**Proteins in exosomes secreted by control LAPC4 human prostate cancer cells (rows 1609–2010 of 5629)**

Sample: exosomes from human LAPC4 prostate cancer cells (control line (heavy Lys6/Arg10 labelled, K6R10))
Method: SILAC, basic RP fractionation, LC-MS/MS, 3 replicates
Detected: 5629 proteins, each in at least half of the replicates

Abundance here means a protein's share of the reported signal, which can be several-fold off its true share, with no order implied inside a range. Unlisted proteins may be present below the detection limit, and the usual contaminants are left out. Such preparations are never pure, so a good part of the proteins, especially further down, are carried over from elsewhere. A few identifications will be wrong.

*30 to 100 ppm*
gene_name	description	usual_location
AASDHPPT	L-aminoadipate-semialdehyde dehydrogenase-phosphopantetheinyl transferase	cytoplasm and cytosol
ABCB10	ATP-binding cassette sub-family B member 10, mitochondrial	mitochondrion
ABR	Active breakpoint cluster region-related protein	cell projection and dendritic spine
ACAA1	3-ketoacyl-CoA thiolase, peroxisomal	peroxisome
ACACA	Acetyl-CoA carboxylase 1	cytoplasm and cytosol
ACAD11	Acyl-CoA dehydrogenase family member 11	peroxisome and mitochondrion
ACADVL	Very long-chain specific acyl-CoA dehydrogenase, mitochondrial	mitochondrion
ACE	Angiotensin-converting enzyme	cell membrane and cytoplasm
ACOT13	Acyl-coenzyme A thioesterase 13	cytoplasm and cytosol
AIMP1	Aminoacyl tRNA synthase complex-interacting multifunctional protein 1	nucleus and cytoplasm
AK1	Adenylate kinase isoenzyme 1	cytoplasm
ALDH16A1	Aldehyde dehydrogenase family 16 member A1	
ALDH3A2	Aldehyde dehydrogenase family 3 member A2	microsome membrane and endoplasmic reticulum
AP1G1	AP-1 complex subunit gamma-1	Golgi and cytoplasmic vesicle
APEH	Acylamino-acid-releasing enzyme	cytoplasm
APOD	Apolipoprotein D	secreted
ARHGAP1	Rho GTPase-activating protein 1	cytoplasm
ARHGAP17	Rho GTPase-activating protein 17	membrane and cytoplasm
ARHGEF2	Rho guanine nucleotide exchange factor 2	cytoplasm and cytoskeleton
ARHGEF28	Rho guanine nucleotide exchange factor 28	cytoplasm and cell membrane
ARHGEF7	Rho guanine nucleotide exchange factor 7	cell junction and focal adhesion
ARL6IP1	ADP-ribosylation factor-like protein 6-interacting protein 1	endomembrane system and endoplasmic reticulum
ARL8B	ADP-ribosylation factor-like protein 8B	late endosome membrane and lysosome
ATAD3B	ATPase family AAA domain-containing protein 3B	mitochondrion
ATG13	Autophagy-related protein 13	cytoplasm and cytosol
ATG9A	Autophagy-related protein 9A	preautophagosomal structure membrane and cytoplasmic vesicle
ATP13A1	Endoplasmic reticulum transmembrane helix translocase	endoplasmic reticulum
ATP13A3	Polyamine-transporting ATPase 13A3	recycling endosome membrane and early endosome membrane
ATP5MK	ATP synthase F(0) complex subunit k, mitochondrial	mitochondrion
ATP6V1E1	V-type proton ATPase subunit E 1	apical cell membrane and cytoplasmic vesicle
ATP6V1H	V-type proton ATPase subunit H	cytoplasmic vesicle and clathrin-coated vesicle membrane
B3GAT3	Galactosylgalactosylxylosylprotein 3-beta-glucuronosyltransferase 3	Golgi
BAG5	BAG family molecular chaperone regulator 5	
BAZ1B	Tyrosine-protein kinase BAZ1B	nucleus
BCS1L	Mitochondrial chaperone BCS1	mitochondrion
BPHL	Serine hydrolase BPHL	mitochondrion
BPNT1	3'(2'),5'-bisphosphate nucleotidase 1	
BTN2A1	Butyrophilin subfamily 2 member A1	membrane
BZW2	eIF5-mimic protein 1	cytoplasm
CA12	Carbonic anhydrase 12	membrane and cell membrane
CAMK2D	Calcium/calmodulin-dependent protein kinase type II subunit delta	cell membrane and sarcolemma
CASKIN2	Caskin-2	cytoplasm
CCDC50	Coiled-coil domain-containing protein 50	cytoplasm
CCNY	Cyclin-Y	cell membrane and nucleus
CCNYL1	Cyclin-Y-like protein 1	cell membrane
CDK2	Cyclin-dependent kinase 2	cytoplasm and cytoskeleton
CDK5	Cyclin-dependent kinase 5	cytoplasm and nucleus
CHID1	Chitinase domain-containing protein 1	secreted and lysosome
CHMP2B	Charged multivesicular body protein 2b	cytoplasm and cytosol
CHMP4C	Charged multivesicular body protein 4c	cytoplasm and cytosol
CHP1	Calcineurin B homologous protein 1	nucleus and cytoplasm
CLDND1	Claudin domain-containing protein 1	cell junction and tight junction
CLINT1	Clathrin interactor 1	cytoplasm and perinuclear region
CLPX	ATP-dependent clpX-like chaperone, mitochondrial	mitochondrion
CNDP2	Cytosolic non-specific dipeptidase	cytoplasm
CNPY2	Protein canopy homolog 2	endoplasmic reticulum
CNPY3	Protein canopy homolog 3	endoplasmic reticulum
COA3	Cytochrome c oxidase assembly factor 3 homolog, mitochondrial	mitochondrion
COG6	Conserved oligomeric Golgi complex subunit 6	Golgi
COL5A2	Collagen alpha-2(V) chain	secreted and extracellular space
COLEC12	Collectin-12	membrane
COPS2	COP9 signalosome complex subunit 2	cytoplasm and nucleus
COPS6	COP9 signalosome complex subunit 6	nucleus and cytoplasm
CPM	Carboxypeptidase M	cell membrane
CPVL	Probable serine carboxypeptidase CPVL	
CSPG4	Chondroitin sulfate proteoglycan 4	cell membrane and apical cell membrane
CTSD	Cathepsin D	lysosome and melanosome
CUL1	Cullin-1	
CUL2	Cullin-2	nucleus
CUL5	Cullin-5	nucleus
CYCS	Cytochrome c	mitochondrion
DAP3	Small ribosomal subunit protein mS29	mitochondrion
DCTN2	Dynactin subunit 2	cytoplasm and cytoskeleton
DDX20	Probable ATP-dependent RNA helicase DDX20	cytoplasm and nucleus
DHRS4	Dehydrogenase/reductase SDR family member 4	peroxisome and nucleus
DHRS7	Dehydrogenase/reductase SDR family member 7	endoplasmic reticulum
DIS3	Exosome complex exonuclease RRP44	cytoplasm and nucleus
DMD	Dystrophin	cell membrane and sarcolemma
DNAJC10	DnaJ homolog subfamily C member 10	endoplasmic reticulum
DNAJC11	DnaJ homolog subfamily C member 11	mitochondrion
DNAJC19	Mitochondrial import inner membrane translocase subunit TIM14	mitochondrion
DNMT1	DNA (cytosine-5)-methyltransferase 1	nucleus
DNPEP	Aspartyl aminopeptidase	cytoplasm
DPM1	Dolichol-phosphate mannosyltransferase subunit 1	endoplasmic reticulum
DRG2	Developmentally-regulated GTP-binding protein 2	nucleus and cytoplasm
DYNC1LI1	Cytoplasmic dynein 1 light intermediate chain 1	cytoplasm and chromosome
DYNC2H1	Cytoplasmic dynein 2 heavy chain 1	cytoplasm and cytoskeleton
EFHD2	EF-hand domain-containing protein D2	membrane raft
EIF1AX/EIF1AY	Eukaryotic translation initiation factor 1A, X-chromosomal	cytoplasm
EIF2AK2	Interferon-induced, double-stranded RNA-activated protein kinase	cytoplasm and nucleus
EIF3G	Eukaryotic translation initiation factor 3 subunit G	cytoplasm and nucleus
EIF4B	Eukaryotic translation initiation factor 4B	
EIF4E	Eukaryotic translation initiation factor 4E	cytoplasm and p-body
EPHA4	Ephrin type-A receptor 4	cell membrane and cell projection
EPHB4	Ephrin type-B receptor 4	cell membrane
ERMP1	Endoplasmic reticulum metallopeptidase 1	endoplasmic reticulum
ESYT2	Extended synaptotagmin-2	cell membrane and endoplasmic reticulum
EVA1B	Protein eva-1 homolog B	membrane
EXOC1	Exocyst complex component 1	midbody and midbody ring
EXOC3	Exocyst complex component 3	cytoplasm and perinuclear region
EXOC7	Exocyst complex component 7	cytoplasm and cytosol
FAM136A	Protein FAM136A	
FAM234B	Protein FAM234B	membrane and Golgi
FARSA	Phenylalanine--tRNA ligase alpha subunit	cytoplasm
FBXW11/BTRC	F-box/WD repeat-containing protein 11	cytoplasm and nucleus
FEN1	Flap endonuclease 1	nucleus and nucleolus
FERMT1	Fermitin family homolog 1	cytoplasm and cytoskeleton
FKBP8	Peptidyl-prolyl cis-trans isomerase FKBP8	mitochondrion
FOLR1	Folate receptor alpha	cell membrane and apical cell membrane
FTH1	Ferritin heavy chain	cytoplasm and lysosome
FXR1	RNA-binding protein FXR1	cytoplasm and cytoplasmic ribonucleoprotein granule
GAK	Cyclin-G-associated kinase	cytoplasm and perinuclear region
GCDH	Glutaryl-CoA dehydrogenase, mitochondrial	mitochondrion
GFM1	Elongation factor G, mitochondrial	mitochondrion
GGH	Gamma-glutamyl hydrolase	secreted and extracellular space
GJC1	Gap junction gamma-1 protein	cell membrane and cell junction
GLRX5	Glutaredoxin-related protein 5, mitochondrial	mitochondrion
GLUL	Glutamine synthetase	cytoplasm and cytosol
GMDS	GDP-mannose 4,6 dehydratase	
GNL1	Guanine nucleotide-binding protein-like 1	
GNL3	Guanine nucleotide-binding protein-like 3	nucleus and nucleolus
GOLIM4	Golgi integral membrane protein 4	Golgi and endosome membrane
GPS1	COP9 signalosome complex subunit 1	cytoplasm and nucleus
GPX4	Phospholipid hydroperoxide glutathione peroxidase GPX4	mitochondrion and cytoplasm
GSK3A	Glycogen synthase kinase-3 alpha	
GTF2I	General transcription factor II-I	cytoplasm and nucleus
GYS1	Glycogen [starch] synthase, muscle	
H3-3A	Histone H3.3	nucleus and chromosome
HDHD3	Haloacid dehalogenase-like hydrolase domain-containing protein 3	
HEATR1	HEAT repeat-containing protein 1	nucleus and nucleolus
HEG1	Protein HEG homolog 1	cell membrane and cell junction
HELZ	Probable helicase with zinc finger domain	nucleus
HIBCH	3-hydroxyisobutyryl-CoA hydrolase, mitochondrial	mitochondrion
HIP1R	Huntingtin-interacting protein 1-related protein	cytoplasm and perinuclear region
HM13	Signal peptide peptidase	endoplasmic reticulum and membrane
HMGB1/HMGB1P1	High mobility group protein B1	nucleus and chromosome
HNRNPDL	Heterogeneous nuclear ribonucleoprotein D-like	nucleus and cytoplasm
HNRNPUL1	Heterogeneous nuclear ribonucleoprotein U-like protein 1	nucleus
HSD17B8	(3R)-3-hydroxyacyl-CoA dehydrogenase	mitochondrion
HSPA14	Heat shock 70 kDa protein 14	cytoplasm and cytosol
HSPBP1	Hsp70-binding protein 1	
IFIT5	Interferon-induced protein with tetratricopeptide repeats 5	cell projection and ruffle membrane
ILVBL	2-hydroxyacyl-CoA lyase 2	endoplasmic reticulum
ISOC1	Isochorismatase domain-containing protein 1	
ITM2B	Integral membrane protein 2B	Golgi and cell membrane
IVD	Isovaleryl-CoA dehydrogenase, mitochondrial	mitochondrion
KHDRBS1	KH domain-containing, RNA-binding, signal transduction-associated protein 1	nucleus and cytoplasm
KIF2A	Kinesin-like protein KIF2A	cytoplasm and cytoskeleton
KPNA4	Importin subunit alpha-3	cytoplasm and nucleus
L1RE1	LINE-1 retrotransposable element ORF1 protein	nucleus and nucleolus
L2HGDH	L-2-hydroxyglutarate dehydrogenase, mitochondrial	mitochondrion
LAS1L	Ribosomal biogenesis protein LAS1L	nucleus and nucleolus
LGALS1	Galectin-1	secreted and extracellular space
LMBRD2	G-protein coupled receptor-associated protein LMBRD2	cell membrane
LMNA	Prelamin-A/C	nucleus and nucleoplasm
LOXL4	Lysyl oxidase homolog 4	secreted and extracellular space
LRRC40	Leucine-rich repeat-containing protein 40	
LYPLA1	Acyl-protein thioesterase 1	cytoplasm and cell membrane
MACF1	Microtubule-actin cross-linking factor 1, isoforms 1/2/3/4/5	cytoplasm and cytoskeleton
MAGOHB/MAGOH	Protein mago nashi homolog 2	nucleus
MAP2K4	Dual specificity mitogen-activated protein kinase kinase 4	cytoplasm and nucleus
MAT2B	Methionine adenosyltransferase 2 subunit beta	
MCTS1	Malignant T-cell-amplified sequence 1	cytoplasm
MCU	Calcium uniporter protein, mitochondrial	mitochondrion
MESD	LRP chaperone MESD	endoplasmic reticulum
MGRN1	E3 ubiquitin-protein ligase MGRN1	early endosome and cytoplasm
MGST3	Glutathione S-transferase 3, mitochondrial	mitochondrion
MICA	MHC class I polypeptide-related sequence A	cell membrane and cytoplasm
MKRN1	E3 ubiquitin-protein ligase makorin-1	
MMS19	MMS19 nucleotide excision repair protein homolog	nucleus and cytoplasm
MMUT	Methylmalonyl-CoA mutase, mitochondrial	mitochondrion and cytoplasm
MPP1	55 kDa erythrocyte membrane protein	cell membrane and cell projection
MPP7	MAGUK p55 subfamily member 7	membrane and lateral cell membrane
MPST	3-mercaptopyruvate sulfurtransferase	cytoplasm and mitochondrion
MRI1	Methylthioribose-1-phosphate isomerase	nucleus and cytoplasm
MRPL10	Large ribosomal subunit protein uL10m	mitochondrion
MRPL15	Large ribosomal subunit protein uL15m	mitochondrion
MRPL2	Large ribosomal subunit protein uL2m	mitochondrion
MRPL38	Large ribosomal subunit protein mL38	mitochondrion
MRPL39	Large ribosomal subunit protein mL39	mitochondrion
MRPL43	Large ribosomal subunit protein mL43	mitochondrion
MRPS23	Small ribosomal subunit protein mS23	mitochondrion
MRPS26	Small ribosomal subunit protein mS26	mitochondrion
MRPS34	Small ribosomal subunit protein mS34	mitochondrion
MRPS5	Small ribosomal subunit protein uS5m	mitochondrion
MRPS7	Small ribosomal subunit protein uS7m	mitochondrion
MT2A/MT1G	Metallothionein-2	
MTIF2	Translation initiation factor IF-2, mitochondrial	mitochondrion
MTREX	Exosome RNA helicase MTR4	nucleus and nucleoplasm
MYG1	MYG1 exonuclease	nucleus and nucleoplasm
MYO9B	Unconventional myosin-IXb	cytoplasm and cell cortex
NCS1	Neuronal calcium sensor 1	Golgi and postsynaptic density
NCSTN	Nicastrin	membrane and cytoplasmic vesicle membrane
NDNF	Protein NDNF	secreted
NDRG3	Protein NDRG3	
NDUFA12	NADH dehydrogenase [ubiquinone] 1 alpha subcomplex subunit 12	mitochondrion
NDUFAB1	Acyl carrier protein, mitochondrial	mitochondrion
NDUFB4	NADH dehydrogenase [ubiquinone] 1 beta subcomplex subunit 4	mitochondrion
NDUFB9	NADH dehydrogenase [ubiquinone] 1 beta subcomplex subunit 9	mitochondrion
NEDD4	E3 ubiquitin-protein ligase NEDD4	cytoplasm and nucleus
NELFCD	Negative elongation factor C/D	nucleus
NEO1	Neogenin	cell membrane
NES	Nestin	
NEU3	Sialidase-3	cell membrane and membrane
NF1	Neurofibromin	nucleus and nucleolus
NFS1	Cysteine desulfurase	mitochondrion and cytoplasm
NHLRC2	NHL repeat-containing protein 2	cytoplasm and cytosol
NIPBL	Nipped-B-like protein	nucleus and chromosome
NME3	Nucleoside diphosphate kinase 3	mitochondrion and cytoplasm
NOSIP	Nitric oxide synthase-interacting protein	cytoplasm and nucleus
NUBP2	Cytosolic Fe-S cluster assembly factor NUBP2	nucleus and cytoplasm
NUCB1	Nucleobindin-1	Golgi and cytoplasm
NUP133	Nuclear pore complex protein Nup133	nucleus and nuclear pore complex
NUP160	Nuclear pore complex protein Nup160	nucleus and nuclear pore complex
OCIAD2	OCIA domain-containing protein 2	endosome and mitochondrion
OGT	UDP-N-acetylglucosamine--peptide N-acetylglucosaminyltransferase 110 kDa subunit	nucleus and cytoplasm
P3H1	Prolyl 3-hydroxylase 1	endoplasmic reticulum and secreted
PAAT	ATPase PAAT	cytoplasm and mitochondrion
PABPN1	Polyadenylate-binding protein 2	nucleus and cytoplasm
PAFAH1B2	Platelet-activating factor acetylhydrolase IB subunit alpha2	cytoplasm
PALD1	Paladin	cytoplasm and cytosol
PANK4	4'-phosphopantetheine phosphatase	cytoplasm
PANX1	Pannexin-1	cell membrane and endoplasmic reticulum
PARD3	Partitioning defective 3 homolog	cytoplasm and endomembrane system
PARD6B	Partitioning defective 6 homolog beta	cytoplasm and cell membrane
PC	Pyruvate carboxylase, mitochondrial	mitochondrion
PDCD4	Programmed cell death protein 4	nucleus and cytoplasm
PDE12	2',5'-phosphodiesterase 12	mitochondrion
PDGFRB	Platelet-derived growth factor receptor beta	cell membrane and cytoplasmic vesicle
PDHX	Pyruvate dehydrogenase protein X component, mitochondrial	mitochondrion
PDS5B	Sister chromatid cohesion protein PDS5 homolog B	nucleus
PDXDC1	Pyridoxal-dependent decarboxylase domain-containing protein 1	
PDXP	Chronophin	cytoplasm and cytosol
PFDN1	Prefoldin subunit 1	
PFDN4	Prefoldin subunit 4	nucleus and cytoplasm
PFN2	Profilin-2	cytoplasm and cytoskeleton
PHKA1	Phosphorylase b kinase regulatory subunit alpha, skeletal muscle isoform	cell membrane
PHLDA3	Pleckstrin homology-like domain family A member 3	cytoplasm and membrane
PHPT1	14 kDa phosphohistidine phosphatase	cytoplasm
PIP4K2B	Phosphatidylinositol 5-phosphate 4-kinase type-2 beta	endoplasmic reticulum and cell membrane
PKN1	Serine/threonine-protein kinase N1	cytoplasm and nucleus
PLEC	Plectin	cytoplasm and cytoskeleton
PLIN3	Perilipin-3	lipid droplet and endosome membrane
PLOD3	Multifunctional procollagen lysine hydroxylase and glycosyltransferase LH3	rough endoplasmic reticulum and endoplasmic reticulum
PNPO	Pyridoxine-5'-phosphate oxidase	
POGLUT3	Protein O-glucosyltransferase 3	endoplasmic reticulum
POLD1	DNA polymerase delta catalytic subunit	nucleus
POLDIP2	Polymerase delta-interacting protein 2	mitochondrion and nucleus
POLR2A	DNA-directed RNA polymerase II subunit RPB1	nucleus and cytoplasm
POLR2H	DNA-directed RNA polymerases I, II, and III subunit RPABC3	nucleus and nucleolus
POLRMT	DNA-directed RNA polymerase, mitochondrial	mitochondrion
POR	NADPH--cytochrome P450 reductase	endoplasmic reticulum
PPIH	Peptidyl-prolyl cis-trans isomerase H	nucleus and cytoplasm
PPP1CC	Serine/threonine-protein phosphatase PP1-gamma catalytic subunit	cytoplasm and nucleus
PPP1R14B	Protein phosphatase 1 regulatory subunit 14B	cytoplasm
PPP1R7	Protein phosphatase 1 regulatory subunit 7	nucleus
PRIM2	DNA primase large subunit	
PRKACB	cAMP-dependent protein kinase catalytic subunit beta	cytoplasm and cell membrane
PRKAR1A	cAMP-dependent protein kinase type I-alpha regulatory subunit	cell membrane
PRMT3	Protein arginine N-methyltransferase 3	cytoplasm and cytosol
PRNP	Major prion protein	cell membrane and Golgi
PRXL2A	Peroxiredoxin-like 2A	cytoplasm and secreted
PSMA2	Proteasome subunit alpha type-2	cytoplasm and nucleus
PSMA4	Proteasome subunit alpha type-4	cytoplasm and nucleus
PSMB1	Proteasome subunit beta type-1	cytoplasm and nucleus
PSMB3	Proteasome subunit beta type-3	cytoplasm and nucleus
PSMB4	Proteasome subunit beta type-4	cytoplasm and nucleus
PSMB6	Proteasome subunit beta type-6	cytoplasm and nucleus
PSMB7	Proteasome subunit beta type-7	cytoplasm and nucleus
PSMD14	26S proteasome non-ATPase regulatory subunit 14	
PSMD7	26S proteasome non-ATPase regulatory subunit 7	
PSMD8	26S proteasome non-ATPase regulatory subunit 8	
PTP4A1	Protein tyrosine phosphatase type IVA 1	cell membrane and early endosome
PTPMT1	Phosphatidylglycerophosphatase and protein-tyrosine phosphatase 1	mitochondrion
PTPRJ	Receptor-type tyrosine-protein phosphatase eta	cell membrane and cell projection
PWP2	Periodic tryptophan protein 2 homolog	nucleus and nucleolus
PYCR3	Pyrroline-5-carboxylate reductase 3	cytoplasm
PYGB	Glycogen phosphorylase, brain form	
RAB32	Ras-related protein Rab-32	mitochondrion and cytoplasmic vesicle
RAB5A	Ras-related protein Rab-5A	cell membrane and early endosome membrane
RANBP2	E3 SUMO-protein ligase RanBP2	nucleus and nuclear pore complex
RASA3	Ras GTPase-activating protein 3	cell membrane
RBM3	RNA-binding protein 3	nucleus and cytoplasm
RDH11	Retinol dehydrogenase 11	endoplasmic reticulum
REEP5	Receptor expression-enhancing protein 5	endoplasmic reticulum and sarcoplasmic reticulum membrane
RELL1	RELT-like protein 1	cell membrane
RHOT2	Mitochondrial Rho GTPase 2	mitochondrion
RICTOR	Rapamycin-insensitive companion of mTOR	cell membrane and endoplasmic reticulum
RIPOR1	Rho family-interacting cell polarization regulator 1	cytoplasm and Golgi
RNPS1	RNA-binding protein with serine-rich domain 1	nucleus and cytoplasm
ROCK1	Rho-associated protein kinase 1	cytoplasm and cytoskeleton
RPA2	Replication protein A 32 kDa subunit	nucleus and pml body
RPL38	Large ribosomal subunit protein eL38	cytoplasm
RPL7L1	Ribosomal protein uL30-like	
RPS10	Small ribosomal subunit protein eS10	cytoplasm and nucleus
RPS15	Small ribosomal subunit protein uS19	cytoplasm
RSPRY1	RING finger and SPRY domain-containing protein 1	secreted
SAR1A	Small COPII coat GTPase SAR1A	endoplasmic reticulum and Golgi
SBDS	Ribosome maturation protein SBDS	cytoplasm and nucleus
SBF1	Myotubularin-related protein 5	cytoplasm and perinuclear region
SCO1	Protein SCO1 homolog, mitochondrial	mitochondrion
SCO2	Protein SCO2 homolog, mitochondrial	mitochondrion
SCYL1	N-terminal kinase-like protein	cytoplasm and cytoskeleton
SEC13	Protein SEC13 homolog	cytoplasmic vesicle and copii-coated vesicle membrane
SEC62	Translocation protein SEC62	endoplasmic reticulum
SEL1L	Protein sel-1 homolog 1	endoplasmic reticulum
SEPTIN11	Septin-11	cytoplasm and cytoskeleton
SERBP1	SERPINE1 mRNA-binding protein 1	cytoplasm and nucleus
SERPINB6	Serpin B6	cytoplasm
SF3A3	Splicing factor 3A subunit 3	nucleus
SFXN3	Sideroflexin-3	mitochondrion
SHMT1	Serine hydroxymethyltransferase, cytosolic	cytoplasm
SKIC8	Superkiller complex protein 8	nucleus and cytoplasm
SLC12A4	Solute carrier family 12 member 4	cell membrane
SLC19A1	Reduced folate transporter	cell membrane and apical cell membrane
SLC1A3	Excitatory amino acid transporter 1	cell membrane
SLC44A2	Choline transporter-like protein 2	cell membrane and mitochondrion
SLC5A6	Sodium-dependent multivitamin transporter	cell membrane and apical cell membrane
SMU1	WD40 repeat-containing protein SMU1	cytoplasm and nucleus
SNRPD1	Small nuclear ribonucleoprotein Sm D1	cytoplasm and cytosol
SNU13	NHP2-like protein 1	nucleus and nucleolus
SNX27	Sorting nexin-27	early endosome membrane and cytoplasm
SNX3	Sorting nexin-3	early endosome and cytoplasmic vesicle
SNX6	Sorting nexin-6	early endosome and early endosome membrane
SOD1	Superoxide dismutase [Cu-Zn]	cytoplasm and nucleus
SORD	Sorbitol dehydrogenase	mitochondrion and cell projection
SPART	Spartin	cytoplasm and midbody
SPCS3	Signal peptidase complex subunit 3	endoplasmic reticulum
SQSTM1	Sequestosome-1	cytoplasmic vesicle and autophagosome
SRCAP	Helicase SRCAP	nucleus
SRGAP3	SLIT-ROBO Rho GTPase-activating protein 3	
SRP54	Signal recognition particle subunit SRP54	nucleus and cytoplasm
SRRM2	Serine/arginine repetitive matrix protein 2	nucleus
SRSF10	Serine/arginine-rich splicing factor 10	nucleus and cytoplasm
SRSF5	Serine/arginine-rich splicing factor 5	nucleus
SRSF9	Serine/arginine-rich splicing factor 9	nucleus
SSB	Lupus La protein	nucleus
SSR1	Translocon-associated protein subunit alpha	endoplasmic reticulum
STAM	Signal transducing adapter molecule 1	cytoplasm and early endosome membrane
STAT3	Signal transducer and activator of transcription 3	cytoplasm and nucleus
STAT5B/STAT5A	Signal transducer and activator of transcription 5B	cytoplasm and nucleus
STEAP3	Metalloreductase STEAP3	endosome membrane
STIM1	Stromal interaction molecule 1	cell membrane and endoplasmic reticulum
STK38	Serine/threonine-protein kinase 38	nucleus and cytoplasm
STK39	STE20/SPS1-related proline-alanine-rich protein kinase	cytoplasm and nucleus
STON1	Stonin-1	cytoplasm and membrane
STON2	Stonin-2	cytoplasm and membrane
STX2	Syntaxin-2	membrane
SUGT1	Protein SGT1 homolog	cytoplasm and nucleus
SUMO2	Small ubiquitin-related modifier 2	nucleus and pml body
SUN1	SUN domain-containing protein 1	nucleus
SVIP	Small VCP/p97-interacting protein	membrane and smooth endoplasmic reticulum membrane
TBC1D15	TBC1 domain family member 15	cytoplasm
TFG	Protein TFG	endoplasmic reticulum
THOP1	Thimet oligopeptidase	cytoplasm
THRAP3	Thyroid hormone receptor-associated protein 3	nucleus and nucleoplasm
TIMM9	Mitochondrial import inner membrane translocase subunit Tim9	mitochondrion
TMED5	Transmembrane emp24 domain-containing protein 5	endoplasmic reticulum and Golgi
TMEM30A	Cell cycle control protein 50A	membrane and cell membrane
TMSB10	Thymosin beta-10	cytoplasm and cytoskeleton
TMSB4X	Thymosin beta-4	cytoplasm and cytoskeleton
TMT1A	Thiol S-methyltransferase TMT1A	lipid droplet and endoplasmic reticulum
TNPO3	Transportin-3	nucleus and cytoplasm
TOMM5	Mitochondrial import receptor subunit TOM5 homolog	mitochondrion
TOMM6	Mitochondrial import receptor subunit TOM6 homolog	mitochondrion
TOP2B	DNA topoisomerase 2-beta	nucleus and nucleolus
TRA2A	Transformer-2 protein homolog alpha	nucleus
TRAF2	TNF receptor-associated factor 2	cytoplasm
TRIM26	Tripartite motif-containing protein 26	cytoplasm and nucleus
TRMT1	tRNA (guanine(26)-N(2))-dimethyltransferase	mitochondrion and nucleus
TRRAP	Transformation/transcription domain-associated protein	nucleus
TSN	Translin	cytoplasm and nucleus
TSPAN11	Tetraspanin-11	membrane
TSPAN18	Tetraspanin-18	membrane
TTK	Dual specificity protein kinase TTK	
TTN	Titin	cytoplasm and nucleus
TTYH2	Protein tweety homolog 2	cell membrane
TWF1	Twinfilin-1	cytoplasm and cytoskeleton
UAP1	UDP-N-acetylhexosamine pyrophosphorylase	cytoplasm and cytosol
UBE2D3	Ubiquitin-conjugating enzyme E2 D3	cell membrane and endosome membrane
UBE2K	Ubiquitin-conjugating enzyme E2 K	cytoplasm
UBE2L3	Ubiquitin-conjugating enzyme E2 L3	nucleus and cytoplasm
UBR5	E3 ubiquitin-protein ligase UBR5	nucleus and cytoplasm
UBXN1	UBX domain-containing protein 1	cytoplasm
UBXN6	UBX domain-containing protein 6	cytoplasm and cytosol
UNC119B	Protein unc-119 homolog B	cell projection and cilium
USO1	General vesicular transport factor p115	cytoplasm and cytosol
UTP20	Small subunit processome component 20 homolog	nucleus and nucleolus
UXS1	UDP-glucuronic acid decarboxylase 1	Golgi
VANGL1	Vang-like protein 1	cell membrane
VASP	Vasodilator-stimulated phosphoprotein	cytoplasm and cytoskeleton
VPS29	Vacuolar protein sorting-associated protein 29	cytoplasm and membrane
VPS51	Vacuolar protein sorting-associated protein 51 homolog	Golgi and recycling endosome
WASL	Actin nucleation-promoting factor WASL	cytoplasm and cytoskeleton
WDR11	WD repeat-containing protein 11	cytoplasm and cytoskeleton
WDR26	WD repeat-containing protein 26	cytoplasm and nucleus
WDR3	WD repeat-containing protein 3	nucleus and nucleolus
WDR41	WD repeat-containing protein 41	cytoplasm
WWP2	NEDD4-like E3 ubiquitin-protein ligase WWP2	nucleus
XAB2	Pre-mRNA-splicing factor SYF1	nucleus
XPNPEP1	Xaa-Pro aminopeptidase 1	cytoplasm and cytosol
YTHDF2	YTH domain-containing family protein 2	cytoplasm and cytosol